== Zea mays LOC100273366, 50S ribosomal protein L15 chloroplastic ==

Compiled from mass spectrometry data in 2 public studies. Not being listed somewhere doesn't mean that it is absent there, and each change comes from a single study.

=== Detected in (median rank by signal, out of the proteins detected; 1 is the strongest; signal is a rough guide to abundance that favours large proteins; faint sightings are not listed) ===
• leaf	#310 of 1700 (1 study)
• leaf (Zea mays with Bipolaris maydis)	#330 of 680 (1 study)

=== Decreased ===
• water stress vs well-watered, in leaves of drought-sensitive popcorn inbred line L61 (Zea mays var. everta): 3-fold (n=3)